## Os01g0276700, Pyruvate kinase in Oryza sativa

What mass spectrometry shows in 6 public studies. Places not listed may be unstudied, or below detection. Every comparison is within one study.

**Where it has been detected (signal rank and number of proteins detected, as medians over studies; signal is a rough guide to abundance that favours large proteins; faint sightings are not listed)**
  cultured cells	rank 480 of 1900 (1 study)
  leaf	rank 1500 of 7500 (3 studies, 1100 to 2300)
  seedling	rank 2100 of 4200 (1 study)
  shoot	rank 2400 of 4300 (1 study)
  shoot (Oryza sativa with Rhizoctonia solani)	rank 2700 of 4300 (1 study)

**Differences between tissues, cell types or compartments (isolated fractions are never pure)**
  seed vs leaf — Oryza sativa — 6.3× lower (n=3)